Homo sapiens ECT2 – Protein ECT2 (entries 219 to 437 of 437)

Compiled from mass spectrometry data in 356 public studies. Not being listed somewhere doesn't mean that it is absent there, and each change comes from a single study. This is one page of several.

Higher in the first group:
- primary B cells isolated from human peripheral blood and cultured; EBV infection (28 days) vs uninfected: 6.1x (n=3)
- human cultured cells; cysteine vs untreated: 1.5x (n=3)
- FACS-sorted erythroid cells from in vitro differentiation of human CD34+ hematopoietic stem and progenitor cells; late basophilic stage vs proerythroblast/early basophilic stage: 1.8x (n=4)
- FACS-sorted erythroid cells from in vitro differentiation of human CD34+ hematopoietic stem and progenitor cells; polychromatophilic stage vs late basophilic stage: 1.7x (n=4)
- crude chromatin fraction of human HEK293 cells; heat shock vs control: 3.4x (n=3)
- crude chromatin fraction of human HEK293 cells; heat shock followed by recovery vs control: 3.1x (n=3)
- human HEK293 cells; COX6B1 knockout vs wild type: 1.8x (n=3)
- human HEK293T cells; MLN4924 (2 µM, 24 h) vs DMSO: 2.2x (n=3)
- human HEK293T cells; chronic heat stress 39 °C for 1 day vs 37 °C, wild type: 1.7x (n=3)
- human HEK293T cells; MG132 vs DMSO in complete medium: 2.1x (n=4)
- human HEK293T cells; MLN4924 vs DMSO in complete medium: 2.7x (n=4)
- human HEK293T cells; MG132 vs DMSO in cysteine-free medium: 2.5x (n=4)
- human HFFF-TERT fibroblasts; MG132 (from 2 h after infection) vs no MG132, in vaccinia virus infection at 12 h: 1.5x (n=3)
- human HFFF-TERT telomerase-immortalised foreskin fibroblasts; MVA infection with cytosine arabinoside (18 h) vs mock-infected: 1.6x (n=2)
- human HT-1080 cells; NCGC-6782 (1 µM, 24 h) vs DMSO: 2.2x (n=4)
- human hTERT-RPE-1 cells synchronised with palbociclib; 6 h (S phase) vs 0 h after release from palbociclib arrest: 1.6x (n=2)
- human hTERT-RPE-1 cells synchronised with palbociclib; 10 h (G2) vs 0 h after release from palbociclib arrest: 2.5x (n=2)
- human hTERT-RPE-1 cells synchronised with palbociclib; 15 h (M/early G1) vs 0 h after release from palbociclib arrest: 2.9x (n=2)
- human IMR90 lung fibroblasts; 8 uM Bortezomib (4 h) vs untreated, proliferative cells: 1.7x (n=4)
- human IMR90 lung fibroblasts; 8 uM Bortezomib (4 h) vs untreated, senescent cells: 1.8x (n=4)
- human induced pluripotent stem cells 201B7 vs human dermal fibroblasts HDF1388 in culture; iPSC 201B7 vs parental dermal fibroblasts: 16x (n=3)
- human K029A melanoma cells; pitavastatin plus GGPP vs pitavastatin alone, in BRAF-inhibitor resistant cells: 1.8x (n=3)
- early-stage non-small cell lung cancer tumours; squamous cell carcinoma vs adenocarcinoma: 1.7x (n=32)
- early-stage non-small cell lung cancer tumours; large cell carcinoma vs adenocarcinoma: 1.6x (n=22)
- early-stage non-small cell lung cancer tumours; large cell neuroendocrine carcinoma vs adenocarcinoma: 2.8x (n=10)
- human MDA-MB-231 breast cancer cells; CX-5461 (18 h) vs untreated: 2x (n=5)
- human MDA-MB-231 triple-negative breast cancer cells; TR-57 (150 nM, 48 h) vs DMSO vehicle: 1.6x (n=11)
- human MEL202 uveal melanoma cells with SF3B1 R625G mutation; talazoparib (50 nM, 48 h) vs DMSO: 1.5x (n=3)
- human PC3 prostate cancer cells vs human RWPE-1 benign prostate epithelial cells; PC3 prostate cancer cells vs benign RWPE-1 cells, both in MEM: 2.6x (n=3)
- laser-microdissected cells from formalin-fixed prostate tissue of a patient with signet ring cell carcinoma; signet ring carcinoma cells vs non-cancerous epithelial cells: quantified only in signet ring cells (n=3)
- human RWPE-1 benign prostate epithelial cells; KSFM vs MEM culture medium in RWPE-1 cells: 2x (n=3)
- human SKOV3-IP1 ovarian cancer cells; 500 nM decitabine vs untreated: 2.1x (n=3)
- human SUM159 breast cancer cells; MZ1-resistant vs parental: 1.9x (n=4)
- human U251 glioblastoma cells; 10 µM ALGERNON (72 h) vs untreated: 1.6x (n=3)
- chromatin fraction of human U2OS ARH3 knockout cells; olaparib vs DMSO, both ARH3 knockout with 90 min H2O2: 2x (n=4)

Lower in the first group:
- human 1BR3-hTERT immortalized fibroblasts; 6 Gy irradiation (48 h) vs untreated, in PBRM1 knockout cells: 4.9x (n=2)
- human A375 melanoma cells; riboflavin-deficient vs 1 µM riboflavin medium, 144 h: quantified only in riboflavin 144 h (n=5)
- BRAF-inhibitor-resistant human A375R melanoma cells selected with PLX4032; CR-1-31-B (10 nM, 36 h) vs DMSO: 2.4x (n=4)
- human A431 epidermoid carcinoma cells; gefitinib (24 h) vs untreated, both with control siRNA: 1.4x (n=3)
- human A431 epidermoid carcinoma cells; gefitinib (48 h) vs untreated, both with control siRNA: 1.8x (n=3)
- human A549 lung adenocarcinoma cells; bleomycin (60 ug/mL, 72 h) vs DMSO control: 1.7x (n=5)
- human A549 lung adenocarcinoma cells; dexamethasone (1 µM, 48 h) vs untreated: 8.4x (n=4)
- human A549 cells; influenza A virus infection (18 h) vs mock: 1.6x (n=3)
- human A549 lung carcinoma cells; cisplatin vs dimethylformamide vehicle: 2x (n=5)
- human A549-ACE2 cells; SARS-CoV-2 infection (24 h) vs uninfected: 1.5x (n=2)
- human A673 Ewing sarcoma cells with doxycycline-inducible EWSR1-FLI1 shRNA; doxycycline-induced EWSR1-FLI1 knockdown vs untreated: 2.9x (n=3)
- human Calu-3 cells; SARS-CoV-2 infection (24 h) vs mock: 1.6x (n=3)
- human cerebral organoids derived from stem cells; day 25 vs day 0 of differentiation: 1.4x (n=4)
- human cerebral organoids derived from stem cells; day 43 vs day 0 of differentiation: 1.7x (n=4)
- human cerebral organoids derived from stem cells; day 70 vs day 0 of differentiation: 1.8x (n=4)
- human cerebral organoids derived from stem cells; day 120 vs day 0 of differentiation: 1.9x (n=4)
- differentiated epithelial cells of human colon organoids grown in vitro vs stem cells of human colon organoids grown in vitro; differentiated cells vs stem cells: 1.9x (n=3)
- 10-week cortical organoids differentiated from human induced pluripotent stem cells vs human induced pluripotent stem cells (UCLiOO017-A-1 line); cortical organoids (IDMA medium) vs undifferentiated iPSCs: quantified only in iPSC (n=3)
- cultured human cancer cells carrying mutant p53 R273H; p53 and p62 double knockdown vs control shRNA: 1.6x (n=2)
- human DU145 prostate cancer cells; menadione vs untreated: 1.8x (n=4)
- human DU145 prostate cancer cells; GC7 vs untreated: 2.1x (n=3)
- embryoid bodies differentiated from human hi12 iPSCs vs human hi12 induced pluripotent stem cells; embryoid bodies vs iPSCs: 1.4x (n=3)
- embryoid bodies differentiated from human H9 embryonic stem cells vs human H9 embryonic stem cells; embryoid body differentiation vs undifferentiated stem cells: 1.4x (n=3)
- embryoid bodies differentiated from human HS980 embryonic stem cells vs human HS980 embryonic stem cells; embryoid body differentiation vs undifferentiated stem cells: 1.5x (n=3)
- FACS-sorted erythroid cells from in vitro differentiation of human CD34+ hematopoietic stem and progenitor cells; orthochromatic stage vs polychromatophilic stage: 2.9x (n=4)
- patient-derived GNS166 glioma stem cells cultured as adherent neural stem cell cultures; 5 µM FRB44 vs untreated: 3.3x (n=4)
- patient-derived GNS166 glioma stem cells cultured as adherent neural stem cell cultures; 5 µM FRB56 vs untreated: 3.3x (n=4)
- human GSC456 glioblastoma stem cells; YRDC knockdown vs control knockdown, both in high threonine medium: 1.6x (n=4)
- human HCC827 lung adenocarcinoma cells; gefitinib-resistant HCC827/GR vs parental HCC827: 3.2x (n=3)
- human HCCLM3 hepatocellular carcinoma cells; TGFB1 (10 ng/mL, 48 h) vs untreated: 4.5x (n=3)
- human HCT-116 colon cancer cells; CB039 (24 h) vs DMSO: 1.7x (n=4)
- human HCT116 cells; indisulam (24 h) vs DMSO: 2.8x (n=6)
- human HEK293 cells; BI03058451 (1 µM, 24 h) vs DMSO: 1.6x (n=3)
- human HEK293 cells; cycloheximide (100 µg/ml, 24 h) vs DMSO: 1.5x (n=3)
- human HEK293 cells; CC-885 (1 µM, 24 h) vs DMSO: 1.6x (n=3)
- human HepG2 hepatoma cells; acetaminophen plus interleukin-6 vs interleukin-6 alone: 1.5x (n=3)
- human HMC3 microglial cells; narciclasine (24 h) vs DMSO: 1.5x (n=3)
- human Hs578T breast cancer cells; CD44 siRNA knockdown vs control: 1.6x (n=3)
- human HT-1080 fibrosarcoma cells; RSL3 vs vehicle (DMSO): 1.7x (n=3)
- human HT-1080 cells; PSTK knockout vs wild type, both treated with BSO: 1.7x (n=5)
- human HT29 colorectal cancer cells; PHD2 and GSTP1 double knockout vs control: 2.4x (n=3)
- human HT-29 colorectal adenocarcinoma cells; 25 µM mitragynine (24 h) vs DMSO vehicle: 2.4x (n=5)
- human HT-29 colorectal adenocarcinoma cells; 50 µM mitragynine (24 h) vs DMSO vehicle: 1.8x (n=5)
- NP-40-insoluble fraction of human IMR90 lung fibroblasts; replicative senescent vs proliferative: 2.3x (n=4)
- NP-40-insoluble fraction of human IMR90 lung fibroblasts; replicative senescent vs proliferative, both ATP-supplemented: 2.2x (n=4)
- total lysate of human IMR90 lung fibroblasts; replicative senescent vs proliferative: 1.8x (n=4)
- proliferative early-passage human IMR90 lung fibroblasts; DMAG-17 (3 days) vs untreated: 2.1x (n=3)
- proliferative early-passage human IMR90 lung fibroblasts; serum starvation (0.01% FBS, 1 day) vs complete medium: 6.7x (n=3)
- proliferative early-passage human IMR90 lung fibroblasts; hydrogen peroxide (2 h, lysed 24 h later) vs untreated: 3.7x (n=3)
- human IMR90 lung fibroblasts; replicative senescence vs proliferative cells: 2x (n=4)
- human IMR90 lung fibroblasts; replicative senescence vs proliferative: 1.5x (n=4)
- induced hepatocytes differentiated from human iPSCs in culture vs human induced pluripotent stem cells; induced hepatocytes vs iPSCs, both control: 28x (n=5)
- human hiPSC-derived Ngn2-induced neurons vs human hiPSCs; Ngn2-induced neurons (18 days) vs hiPSCs: 53x (n=2)
- H9 human embryonic stem cells differentiating into induced neurons by NGN2 induction; day 1 vs day 0 of neuronal differentiation: 1.8x (n=2)
- H9 human embryonic stem cells differentiating into induced neurons by NGN2 induction; day 2 vs day 0 of neuronal differentiation: 2.4x (n=2)
- H9 human embryonic stem cells differentiating into induced neurons by NGN2 induction; day 4 vs day 0 of neuronal differentiation: 4.2x (n=2)
- H9 human embryonic stem cells differentiating into induced neurons by NGN2 induction; day 6 vs day 0 of neuronal differentiation: 3.7x (n=2); this study has 3 more such comparisons
- human iPSC-derived NGN2-induced glial-free excitatory neurons (igNeurons) differentiated from iPSCs; 9 days of differentiation vs undifferentiated iPSCs: quantified only in iPSC day 0 (n=3)
- human iPSC-derived NGN2-induced glial-free excitatory neurons (igNeurons) differentiated from iPSCs; day 40 neurons vs undifferentiated iPSCs: quantified only in iPSC day 0 (n=3)
- human iPSC-derived cells carrying doxycycline-inducible NGN2, cultured feeder-free; day 14 of neuronal induction vs undifferentiated iPSCs: 6.8x (n=3)
- human iPSC-derived cardiomyocytes; day 60 vs day 5 of maturation, wild type: quantified only in WT day 5 (n=3)
- human iPSC-derived endothelial cells vs human induced pluripotent stem cells; iPSC-derived endothelial cells (day 21) vs undifferentiated iPSCs: quantified only in iPSC (n=3)
- human induced pluripotent stem cells differentiated into keratinocytes in culture; day 17 of differentiation vs day 0: 4.5x (n=5)
- human KOLF2.1J iPSCs differentiated into neurons in culture; day 3 of neuronal differentiation vs undifferentiated iPSCs: 1.5x (n=5)
- human KOLF2.1J iPSCs differentiated into neurons in culture; day 7 of neuronal differentiation vs undifferentiated iPSCs: 6.2x (n=5)
- human KOLF2.1J iPSCs differentiated into neurons in culture; day 21 of neuronal differentiation vs undifferentiated iPSCs: 2.1x (n=5)
- human KOLF2.1J iPSCs differentiated into neurons in culture; day 28 of neuronal differentiation vs undifferentiated iPSCs: quantified only in day 0 (n=5)
- human NGN3-inducible iPSC-derived neurons (NGN3m line) differentiated in culture; day 3 vs day 0 of doxycycline-induced NGN3 differentiation: 2.7x (n=3)
- human NGN3-inducible iPSC-derived neurons (NGN3m line) differentiated in culture; day 5 vs day 0 of doxycycline-induced NGN3 differentiation: 4.8x (n=3)
- human Ff-I01 iPSCs differentiated into hepatocyte-like cells in 2D culture; day 4 of differentiation vs day 0 iPSCs: 5x (n=2)
- human Ff-I01 iPSCs differentiated into hepatocyte-like cells in 2D culture; day 7 of differentiation vs day 0 iPSCs: 3.6x (n=3)
- human Ff-I01 iPSCs differentiated into hepatocyte-like cells in 2D culture; day 9 of differentiation vs day 0 iPSCs: 2.8x (n=3)
- human Ff-I01 iPSCs differentiated into hepatocyte-like cells in 2D culture; day 11 of differentiation vs day 0 iPSCs: 8.1x (n=3); this study has 3 more such comparisons
- human jejunal enteroids derived from adult stem cells; apical-out suspension culture vs Matrigel culture, both in differentiation medium for 6 days: quantified only in Matrigel enteroids (n=4)
- human K029A melanoma cells; pitavastatin (24 h) vs DMSO, in BRAF-inhibitor resistant cells: 1.8x (n=3)
- human K029A melanoma cells; chronic BRAF-inhibitor resistant vs parental, both DMSO-treated: 1.4x (n=3)
- immortalized human KM155C25 skeletal muscle satellite cells; differentiation day 1 (24 h) vs proliferating myoblasts (day -1): 2.5x (n=3)
- human LNCaP cells; compound T (48 h) vs DMSO: 4.6x (n=3)
- human LUHMES cells differentiated towards neurons in culture; day 15 of differentiation vs day 0, wild type: quantified only in WT day 0 (n=3)
- human MCF7 breast cancer cells; STARD7 shRNA knockdown vs control shRNA: 2.6x (n=3)
- human MDA-MB-231 breast cancer cells; CD44 siRNA knockdown vs control: 1.6x (n=3)
- human MDA-MB-231 breast cancer cells; palbociclib (7 days) vs DMSO, in serum-containing medium: 3.3x (n=2)
- human MDA-MB-231 breast cancer cells; palbociclib (7 days) vs DMSO, serum-free medium for the last 24 h: 2.8x (n=3)
- human MEG-01 megakaryoblastic cells; wild-type FLI1 overexpression vs empty vector: 1.7x (n=4)
- Mel-167 circulating melanoma tumor cell line with doxycycline-inducible CTTN shRNA; doxycycline-induced CTTN knockdown vs uninduced: 2.2x (n=3)
- human MIA PaCa-2 pancreatic cancer cells; JPH203 vs untreated: 1.5x (n=3)
- human MM.1S multiple myeloma cells; palbociclib (24 h) vs DMSO: 2.3x (n=2)
- human MM.1S multiple myeloma cells; YKL-06-102 (24 h) vs DMSO: 2.2x (n=2)
- human MM.1S multiple myeloma cells; E14 (1 µM, 18 h) vs DMSO: 2.7x (n=4)
- human NB1 neuroblastoma cells; ALKAL2 with lorlatinib vs ALKAL2 alone, 24 h: 1.5x (n=2)
- human NCI-H1944 lung adenocarcinoma cells; IFN-γ (48 h) vs no IFN-γ, both with negative control siRNA: 1.3x (n=3)
- human NCI-H1944 lung adenocarcinoma cells; IFN-γ (24 h) vs no IFN-γ, both with PTP4A1 siRNA: 1.4x (n=3)
- human NCI-H1944 lung adenocarcinoma cells; IFN-γ (48 h) vs no IFN-γ, both with PTP4A1 siRNA: 1.8x (n=3)
- human OMM2.5 uveal melanoma cells expressing Cas9 with a doxycycline-inducible CDS2 sgRNA; doxycycline-induced CDS2 knockout vs DMSO vehicle: 3.3x (n=3)
- human PANC-1 pancreatic carcinoma cells; vvDD-IL2 vaccinia virus infection vs mock: 1.4x (n=4)
- human PANC-1 pancreatic cancer cells; RMC-7977 (24 h) vs DMSO: 2.8x (n=3)
- human PANC-1 pancreatic cancer cells; RMC-7977 (168 h) vs DMSO: 2.8x (n=3)
- human pancreatic ductal adenocarcinoma cells; sotorasib (3 days) vs DMSO: 1.9x (n=3)
- human pancreatic ductal adenocarcinoma cells; sotorasib (5 days) vs DMSO: 2.4x (n=3)
- pancreatic cells differentiated in vitro from human embryonic stem cell line HUES8; day 59 duct-like organoids vs day 13 pancreatic progenitors: 1.5x (n=3)
- human PaTu-8988T pancreatic cancer cells; 5 uM brequinar (24 h) vs DMSO: 2x (n=3)
- human PC3 cells; compound T (48 h) vs DMSO: 4.2x (n=3)
- human POE Ewing sarcoma cells with doxycycline-inducible EWSR1-FLI1 shRNA; doxycycline-induced EWSR1-FLI1 knockdown vs untreated: 1.9x (n=3)
- human RD-ES Ewing sarcoma cells with doxycycline-inducible EWSR1-FLI1 shRNA; doxycycline-induced EWSR1-FLI1 knockdown vs untreated: 2.2x (n=3)
- human ReNcell neural stem cells differentiated into neurons; day 3 vs day 0 of neuronal induction, 2D culture: 6.2x (n=2)
- human ReNcell neural stem cells differentiated into neurons; day 8 vs day 0 of neuronal induction, 2D culture: 3.8x (n=2)
- human ReNcell neural stem cells differentiated into neurons; day 18 vs day 0 of neuronal induction, 2D culture: 2.1x (n=2)
- human ReNcell neural stem cells differentiated into neurons; day 18 vs day 0 of neuronal induction, 3D culture: 1.9x (n=2)
- human RH-1 Ewing sarcoma cells with doxycycline-inducible EWSR1-FLI1 shRNA; doxycycline-induced EWSR1-FLI1 knockdown vs untreated: 1.8x (n=3)
- human SH-SY5Y neuroblastoma cells; heterozygous USP7 knockout vs wild type, undifferentiated: 2.5x (n=3)
- human SH-SY5Y neuroblastoma cells; FT671 vs DMSO, undifferentiated: 1.7x (n=3)
- human SH-SY5Y neuroblastoma cells; differentiation for 10 days vs undifferentiated, wild type: 12x (n=3)
- human SKBR3 cells; 10-fold excess cysteine vs complete medium (24 h): 2.4x (n=3)
- human SW1222 colorectal cancer cells; hypoxia vs normoxia, both at pH 6.4: 1.9x (n=3)
- human SW1222 colorectal cancer cells; acidic pH 6.4 vs pH 7.4, both in hypoxia: 2.2x (n=3)
- human SW620 colorectal adenocarcinoma cells; Pladienolide B (1.5 nM, 48 h) vs untreated: 1.3x (n=3)
- human naive pluripotent stem cells differentiated in 2D culture toward trophectoderm; 2% DMSO vs N2B27 medium without DMSO: 1.9x
- human U2OS osteosarcoma cells; Nutlin-3a (24 h) vs DMSO, in parental cells: 4x (n=10)
- human U2OS osteosarcoma cells; Nutlin-3a (24 h) vs DMSO, in RFX7 knock-out cells: 6.1x (n=10)

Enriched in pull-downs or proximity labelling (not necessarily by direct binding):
- streptavidin pull-downs of biotinylated proteins from CD9-knockout human A549 lung epithelial cells; CD9-TurboID vs cytosolic TurboID, 240 min biotin: quantified only in CD9 uninfected 240 min (n=3)
- RNA pull-downs from nuclear extract of human cultured cells; unmodified AMANZI A RNA pull-down vs sense control RNA pull-down: quantified only in AMANZI A unmodified (n=3)
- streptavidin pull-downs of biotinylated proteins from human cells with doxycycline-inducible TurboID fusions; RAF1-TurboID vs GFP-TurboID, both in full medium: 2.1x (n=3)
- streptavidin pull-downs of biotinylated proteins from human HEK293 Flp-In T-REx cells expressing FLAG-TurboID constructs; full-length RNPS1-TurboID vs NLS-TurboID control: 4.3x (n=4)
- streptavidin pull-downs of biotinylated proteins from human HEK293 Flp-In T-REx cells expressing FLAG-TurboID constructs; RNPS1 C-terminal deletion-TurboID vs NLS-TurboID control: 2x (n=4)
- anti-GFP pull-downs from human HEK293T cells transiently expressing GFP-fusion proteins; GFP-TRIB2 pull-down vs GFP alone: 4x (n=3)
- streptavidin pull-downs of APEX2-biotinylated proteins from human HEK293T cells; lysosomal APEX2 (LAMP1) vs cytosolic APEX2 (NES): 2.5x (n=3)
- anti-FLAG pull-downs from human HEK293T cells; Flag-YTHDC1 pull-down vs empty vector pull-down: 3.6x (n=3)
- ChIP pull-downs of crosslinked chromatin from human Jurkat cells; MYB ChIP vs IgG ChIP, both DMSO-treated: 3.5x (n=4)
- ChIP pull-downs of crosslinked chromatin from human Jurkat cells; MYB ChIP vs IgG ChIP, both dTAG-treated: quantified only in dTAG MYB (n=4)
- anti-GFP pull-downs from human MDA-MB-231 breast cancer cells stably expressing GFP or GFP-PRICKLE1; GFP-PRICKLE1 pull-down vs GFP alone: quantified only in GFP-PRICKLE1 (n=2)
- streptavidin pull-downs of biotinylated proteins from human RKO cells expressing TurboID-TRIM52 vs streptavidin pull-downs of biotinylated proteins from human RKO cells expressing TurboID-EGFP; TurboID-TRIM52 pull-down vs TurboID-EGFP pull-down, both untreated: 15x (n=3)
- streptavidin pull-downs of biotinylated proteins from human RKO cells expressing TurboID-TRIM52 vs streptavidin pull-downs of biotinylated proteins from human RKO cells expressing TurboID-EGFP; TurboID-TRIM52 pull-down vs TurboID-EGFP pull-down, both with epoxomicin: 3.5x (n=3)
- anti-ARID1A co-immunoprecipitations from human UROtsa urothelial cells; ARID1A antibody pull-down vs IgG control: 6x (n=3)

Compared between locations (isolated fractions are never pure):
- Homo sapiens; cancer-associated fibroblasts vs cancer cell lines: 4.6x lower (n=3)
- Homo sapiens; fibroblasts vs iPSCs: 2x lower (n=3)
- Homo sapiens; foreskin fibroblasts vs H9 embryonic stem cells: 1.8x lower (n=3)
- Homo sapiens; foreskin fibroblasts vs HS980 embryonic stem cells: 1.5x lower (n=3)
- Homo sapiens; immortalized HCMEC/D3 cells vs primary HBMVEC: 2.8x higher (n=3)
- Homo sapiens; HepG2 cells vs PH5CH hepatocytes: 8.9x lower (n=3)
- Homo sapiens; HLE cells vs PH5CH hepatocytes: 3.5x lower (n=3)
- Homo sapiens; RKO cells vs iPSCs: 1.6x lower (n=3)

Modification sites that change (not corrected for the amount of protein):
- K621 acetylation (Q9H8V3): human HAP1 cells; MS-275 (3 µM, 24 h) vs untreated: 1.7x higher (n=3)
- S15 phosphorylation (Q9H8V3): human DLD-1 cells; 10% serum (10 min) vs untreated: 2.2x higher (n=4)
- S367 phosphorylation (Q9H8V3): human OVCAR5 ovarian cancer cells; cisplatin for 24 h vs untreated, V5-CT45 cells: 2.2x lower (n=4)
- S367 phosphorylation (Q9H8V3): human PANC-1 pancreatic carcinoma cells; vvDD-IL2 vaccinia virus infection vs mock: 1.5x lower (n=4)
- S367 and/or S370 phosphorylation (Q9H8V3): human foreskin fibroblast HFF-1 cells; monkeypox virus infection (24 h) vs mock: 2.7x higher (n=5)
- S391 phosphorylation (Q9H8V3): human BT-474 cells; 10% serum (10 min) vs untreated: 3.2x lower (n=4)
- S391 phosphorylation (Q9H8V3): human HaCaT cells; 10% serum (10 min) vs untreated: 2.5x higher (n=4)
- S406 phosphorylation (Q9H8V3): human DLD-1 cells; 10% serum (10 min) vs untreated: 1.5x higher (n=4)
- S406 phosphorylation (Q9H8V3): human HaCaT cells; 10% serum (10 min) vs untreated: 2.3x higher (n=4)
- S406 phosphorylation (Q9H8V3): human MIA PaCa-2 cells; 10% serum (10 min) vs untreated: 2.2x higher (n=4)
- S442 phosphorylation (Q9H8V3): human PANC-1 pancreatic carcinoma cells; vvDD-IL2 vaccinia virus infection vs mock: 1.8x lower (n=4)
- S716 phosphorylation (Q9H8V3): human PANC-1 pancreatic carcinoma cells; vvDD-IL2 vaccinia virus infection vs mock: 2.1x lower (n=4)
- S861 phosphorylation (Q9H8V3): human BL-2 Burkitt lymphoma cells; 30 min anti-IgM stimulation vs unstimulated, both with DMSO solvent: 1.8x lower (n=2)
- S861 phosphorylation (Q9H8V3): human BT-474 cells; 10% serum (10 min) vs untreated: 2.6x lower (n=4)
- S861 phosphorylation (Q9H8V3): human DLD-1 cells; 10% serum (10 min) vs untreated: 2.1x lower (n=4)
- S861 phosphorylation (Q9H8V3): human MIA PaCa-2 cells; 10% serum (10 min) vs untreated: 2.5x lower (n=4)
- S861 phosphorylation (Q9H8V3): human RPE1 epithelial cells; DYRK1B-SFB overexpression (doxycycline, 36 h) vs DYRK1B control line: 1.4x lower (n=2)
- S861 phosphorylation (Q9H8V3): human RPE-1 retinal pigment epithelial cells; DYRK1A(WT)-SFB overexpression vs parental: 3.1x lower (n=4)
- S861 phosphorylation (Q9H8V3): human RPE-1 retinal pigment epithelial cells; kinase-dead DYRK1A(K188R)-SFB vs wild-type DYRK1A-SFB overexpression: 2.5x higher (n=4)
- S861 phosphorylation (Q9H8V3): human SW-480 colorectal adenocarcinoma cells; LB-100 (4 µM, 12 h) vs untreated: quantified only in LB-100 (n=4)
- S866 phosphorylation (Q9H8V3): human NCI-H358 lung cancer cells; MRTX1257 (24 h) vs DMSO: 1.5x lower (n=4)
- S866 phosphorylation (Q9H8V3): human HaCaT cells; 10% serum (10 min) vs untreated: 1.7x lower (n=4)
- S866 phosphorylation (Q9H8V3): human HCT116 cells; Salmonella infection (30 min) vs uninfected: 2x lower (n=3)
- S866 phosphorylation (Q9H8V3): human OVCAR5 ovarian cancer cells; cisplatin for 24 h vs untreated, V5 control cells: 3.3x higher (n=4)
- S866 phosphorylation (Q9H8V3): human pluripotent stem cells differentiating into cerebral organoids; 8 days vs 0 min of differentiation: 1.4x lower (n=4)
- S891 phosphorylation (Q9H8V3): human BT-474 cells; 10% serum (10 min) vs untreated: 2.3x lower (n=4)
- T359 phosphorylation (Q9H8V3): human MIA PaCa-2 pancreatic cancer cells; MRTX1257 (24 h) vs DMSO: 2.4x lower (n=4)
- T359 phosphorylation (Q9H8V3): human OVCAR5 ovarian cancer cells; cisplatin for 24 h vs untreated, V5-CT45 cells: 1.6x lower (n=4)
- T359 phosphorylation (Q9H8V3): human PANC-1 pancreatic carcinoma cells; vvDD-IL2 vaccinia virus infection vs mock: 2.1x lower (n=4)
- T359 phosphorylation (Q9H8V3): human pancreatic ductal adenocarcinoma cells; copanlisib plus subasumstat (24 h) vs vehicle control (24 h): 2.2x lower (n=3)
- T359 phosphorylation (Q9H8V3): human retinal pigment epithelial cells; USP7 inhibitor (2 h) vs untreated: 1.3x lower (n=3)
- T359 phosphorylation (Q9H8V3): human retinal pigment epithelial cells; USP7 inhibitor (4 h) vs untreated: 1.4x lower (n=2)
- T359 phosphorylation (Q9H8V3): human retinal pigment epithelial cells; okadaic acid vs untreated: 1.6x lower (n=3)
- T359 phosphorylation (Q9H8V3): human RPE-1 retinal pigment epithelial cells; DYRK1A(WT)-SFB overexpression vs parental: 2.6x lower (n=4)
- T359 phosphorylation (Q9H8V3): human RPE-1 retinal pigment epithelial cells; kinase-dead DYRK1A(K188R)-SFB vs wild-type DYRK1A-SFB overexpression: 3x higher (n=4)
- T359 phosphorylation (Q9H8V3): human pluripotent stem cells differentiating into cerebral organoids; 8 days vs 0 min of differentiation: 1.6x lower (n=4)
- T359 phosphorylation (Q9H8V3): human U251 glioblastoma cells; 10 µM ALGERNON (72 h) vs untreated: 1.7x higher (n=4)
- T373 phosphorylation (Q9H8V3): FACS-sorted erythroid cells from in vitro differentiation of human CD34+ hematopoietic stem and progenitor cells; orthochromatic stage vs polychromatophilic stage: 4.5x lower (n=4)
- T373 phosphorylation (Q9H8V3): human retinal pigment epithelial cells; okadaic acid vs untreated: 1.4x higher (n=3)
- T444 phosphorylation (Q9H8V3): human BL-2 Burkitt lymphoma cells; 30 min anti-IgM stimulation vs unstimulated, both with DMSO solvent: 3.2x lower (n=2)
- T444 phosphorylation (Q9H8V3): human MIA PaCa-2 pancreatic cancer cells; MRTX1257 (24 h) vs DMSO: 1.3x lower (n=4)
- T444 phosphorylation (Q9H8V3): human pluripotent stem cells differentiating into cerebral organoids; 8 days vs 0 min of differentiation: 1.4x lower (n=4)
- Y429 phosphorylation (Q9H8V3): human HaCaT cells; 10% serum (10 min) vs untreated: 27x lower (n=4)